## VPS13A (Vacuolar protein sorting 13 homolog A), Chlorocebus sabaeus [A0A0D9R5Z5]

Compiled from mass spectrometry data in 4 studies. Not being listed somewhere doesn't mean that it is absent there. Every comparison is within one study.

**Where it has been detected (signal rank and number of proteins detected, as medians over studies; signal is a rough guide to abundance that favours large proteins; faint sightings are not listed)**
• Vero E6 cells (Chlorocebus sabaeus with Severe acute respiratory syndrome coronavirus 2)  rank 2600 of 4400 (3 studies, 2200 to 3800)
• Vero E6 cells  rank 2900 of 5100 (2 studies, 1900 to 3900)
• COS-7 cells  rank 4500 of 7900 (1 study)